**Meiosis-specific protein MEI4 (Mei4) in Mus musculus [Q8BRM6]**

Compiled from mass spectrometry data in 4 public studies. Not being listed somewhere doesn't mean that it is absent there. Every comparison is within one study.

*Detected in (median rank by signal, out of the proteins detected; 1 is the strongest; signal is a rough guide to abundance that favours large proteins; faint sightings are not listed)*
heart — #3700 of 6000 (1 study)
hippocampal neurons — #5300 of 8000 (1 study)

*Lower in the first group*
IgE and IL-4 vs untreated [cultured primary mouse mast cells]: quantified only in untreated (n=4)
IL-4 and IL-33 vs untreated [cultured primary mouse mast cells]: 1.9× (n=4)
IgE, IL-4 and IL-33 vs untreated [cultured primary mouse mast cells]: 2.5× (n=4)
zygotene vs leptotene spermatocytes [sorted male germ cells from mouse testis]: 4.1× (n=3)